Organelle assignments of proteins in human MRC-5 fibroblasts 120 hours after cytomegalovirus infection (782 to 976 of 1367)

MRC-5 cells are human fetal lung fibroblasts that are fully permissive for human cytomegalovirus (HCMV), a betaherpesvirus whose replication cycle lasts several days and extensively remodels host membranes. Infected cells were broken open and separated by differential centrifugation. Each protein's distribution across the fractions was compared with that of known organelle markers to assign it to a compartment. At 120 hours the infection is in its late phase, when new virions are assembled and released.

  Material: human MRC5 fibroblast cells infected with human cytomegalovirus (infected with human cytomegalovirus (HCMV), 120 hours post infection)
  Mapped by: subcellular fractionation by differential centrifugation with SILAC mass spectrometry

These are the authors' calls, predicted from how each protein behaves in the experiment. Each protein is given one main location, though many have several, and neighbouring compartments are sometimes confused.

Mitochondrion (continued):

| gene name | protein id | note |
| --- | --- | --- |
| GATB | O75879 |  |
| GATC | O43716 |  |
| GATD3 | P0DPI2 |  |
| GCAT | O75600 |  |
| GCDH | Q92947 |  |
| GCSH | P23434 |  |
| GDAP1 | Q8TB36 |  |
| GFER | P55789 |  |
| GFM1 | Q96RP9 |  |
| GK | P32189 |  |
| GLRX5 | Q86SX6 |  |
| GOT2 | P00505 |  |
| GPD2 | P43304 |  |
| GRHPR | Q9UBQ7 |  |
| GRPEL1 | Q9HAV7 |  |
| GSR | P00390 |  |
| GTPBP10 | A4D1E9 | UniProt's location: nucleus and nucleolus |
| GUF1 | Q8N442 |  |
| GUK1 | Q16774 |  |
| HADH | Q16836 |  |
| HADHA | P40939 |  |
| HADHB | P55084 |  |
| HAGH | Q16775 |  |
| HCCS | P53701 |  |
| HDHD5 | Q9BXW7 |  |
| HIBCH | Q6NVY1 |  |
| HINT2 | Q9BX68 |  |
| HSCB | Q8IWL3 |  |
| HSD17B10 | Q99714 |  |
| HSDL1 | Q3SXM5 |  |
| HSPA9 | P38646 |  |
| HSPD1 | P10809 |  |
| HSPE1 | P61604 |  |
| HTRA2 | O43464 |  |
| IARS2 | Q9NSE4 |  |
| IBA57 | Q5T440 |  |
| IDH2 | P48735 |  |
| IDH3A | P50213 |  |
| IDH3B | O43837 |  |
| IDH3G | P51553 |  |
| IDI1 | Q13907 | UniProt's location: peroxisome |
| IMMT | Q16891 |  |
| ISCA2 | Q86U28 |  |
| ISCU | Q9H1K1 |  |
| ITSN2 | Q9NZM3 | UniProt's location: cytoplasm |
| KARS1 | Q15046 |  |
| KGD4 | P82909 |  |
| L2HGDH | Q9H9P8 |  |
| LACTB | P83111 |  |
| LAP3 | P28838 | UniProt's location: cytoplasm |
| LARS2 | Q15031 |  |
| LETM1 | O95202 |  |
| LETMD1 | Q6P1Q0 |  |
| LONP1 | P36776 |  |
| LRPPRC | P42704 |  |
| LYRM2 | Q9NU23 |  |
| LYRM7 | Q5U5X0 |  |
| MACROD1 | Q9BQ69 | UniProt's location: nucleus |
| MAIP1 | Q8WWC4 |  |
| MALSU1 | Q96EH3 |  |
| MCCC1 | Q96RQ3 |  |
| MCCC2 | Q9HCC0 |  |
| MCEE | Q96PE7 |  |
| MCU | Q8NE86 |  |
| MCUB | Q9NWR8 |  |
| MDH2 | P40926 |  |
| ME2 | P23368 |  |
| ME3 | Q16798 |  |
| MECR | Q9BV79 |  |
| METAP1D | Q6UB28 |  |
| MICOS13 | Q5XKP0 |  |
| MICU1 | Q9BPX6 |  |
| MIPEP | Q99797 |  |
| MIX23 | Q4VC31 |  |
| MLYCD | O95822 |  |
| MMAB | Q96EY8 |  |
| MMUT | P22033 |  |
| MPC2 | O95563 |  |
| MPST | P25325 |  |
| MPV17 | P39210 |  |
| MRM3 | Q9HC36 |  |
| MRPL1 | Q9BYD6 |  |
| MRPL10 | Q7Z7H8 |  |
| MRPL11 | Q9Y3B7 |  |
| MRPL12 | P52815 |  |
| MRPL13 | Q9BYD1 |  |
| MRPL14 | Q6P1L8 |  |
| MRPL15 | Q9P015 |  |
| MRPL17 | Q9NRX2 |  |
| MRPL18 | Q9H0U6 |  |
| MRPL19 | P49406 |  |
| MRPL2 | Q5T653 |  |
| MRPL20 | Q9BYC9 |  |
| MRPL22 | Q9NWU5 |  |
| MRPL23 | Q16540 |  |
| MRPL24 | Q96A35 |  |
| MRPL27 | Q9P0M9 |  |
| MRPL28 | Q13084 |  |
| MRPL3 | P09001 |  |
| MRPL30 | Q8TCC3 |  |
| MRPL32 | Q9BYC8 |  |
| MRPL34 | Q9BQ48 |  |
| MRPL37 | Q9BZE1 |  |
| MRPL38 | Q96DV4 |  |
| MRPL39 | Q9NYK5 |  |
| MRPL4 | Q9BYD3 |  |
| MRPL40 | Q9NQ50 |  |
| MRPL41 | Q8IXM3 |  |
| MRPL42 | Q9Y6G3 |  |
| MRPL43 | Q8N983 |  |
| MRPL44 | Q9H9J2 |  |
| MRPL46 | Q9H2W6 |  |
| MRPL48 | Q96GC5 |  |
| MRPL49 | Q13405 |  |
| MRPL50 | Q8N5N7 |  |
| MRPL53 | Q96EL3 |  |
| MRPL54 | Q6P161 |  |
| MRPL55 | Q7Z7F7 |  |
| MRPL57 | Q9BQC6 |  |
| MRPL58 | Q14197 |  |
| MRPL9 | Q9BYD2 |  |
| MRPS10 | P82664 |  |
| MRPS11 | P82912 |  |
| MRPS14 | O60783 |  |
| MRPS15 | P82914 |  |
| MRPS16 | Q9Y3D3 |  |
| MRPS17 | Q9Y2R5 |  |
| MRPS18A | Q9NVS2 |  |
| MRPS18B | Q9Y676 |  |
| MRPS2 | Q9Y399 |  |
| MRPS21 | P82921 |  |
| MRPS22 | P82650 |  |
| MRPS23 | Q9Y3D9 |  |
| MRPS25 | P82663 |  |
| MRPS26 | Q9BYN8 |  |
| MRPS27 | Q92552 |  |
| MRPS28 | Q9Y2Q9 |  |
| MRPS30 | Q9NP92 |  |
| MRPS31 | Q92665 |  |
| MRPS33 | Q9Y291 |  |
| MRPS34 | P82930 |  |
| MRPS35 | P82673 |  |
| MRPS5 | P82675 |  |
| MRPS6 | P82932 |  |
| MRPS7 | Q9Y2R9 |  |
| MRRF | Q96E11 |  |
| MSRA | Q9UJ68 |  |
| MSRB2 | Q9Y3D2 |  |
| MT-CO2 | P00403 |  |
| MTERF4 | Q7Z6M4 |  |
| MTG1 | Q9BT17 |  |
| MTHFD1L | Q6UB35 |  |
| MTHFD2 | P13995 |  |
| MTIF2 | P46199 |  |
| MTIF3 | Q9H2K0 |  |
| MTNAP1 | Q9BSJ5 |  |
| MTPAP | Q9NVV4 |  |
| MTRES1 | Q9P0P8 |  |
| MTX1 | Q13505 |  |
| MTX2 | O75431 |  |
| NADK2 | Q4G0N4 |  |
| NARS2 | Q96I59 |  |
| NDUFA10 | O95299 |  |
| NDUFA11 | Q86Y39 |  |
| NDUFA12 | Q9UI09 |  |
| NDUFA13 | Q9P0J0 |  |
| NDUFA2 | O43678 |  |
| NDUFA3 | O95167 |  |
| NDUFA4 | O00483 |  |
| NDUFA6 | P56556 |  |
| NDUFA7 | O95182 |  |
| NDUFA8 | P51970 |  |
| NDUFA9 | Q16795 |  |
| NDUFAB1 | O14561 |  |
| NDUFAF1 | Q9Y375 |  |
| NDUFAF2 | Q8N183 |  |
| NDUFAF3 | Q9BU61 |  |
| NDUFAF4 | Q9P032 |  |
| NDUFAF7 | Q7L592 |  |
| NDUFAF8 | A1L188 |  |
| NDUFB1 | O75438 |  |
| NDUFB10 | O96000 |  |
| NDUFB11 | Q9NX14 |  |
| NDUFB3 | O43676 |  |
| NDUFB4 | O95168 |  |
| NDUFB6 | O95139 |  |
| NDUFB7 | P17568 |  |
| NDUFB8 | O95169 |  |
| NDUFB9 | Q9Y6M9 |  |
| NDUFC1 | O43677 |  |
| NDUFS1 | P28331 |  |
| NDUFS2 | O75306 |  |
| NDUFS3 | O75489 |  |
| NDUFS4 | O43181 |  |
| NDUFS5 | O43920 |  |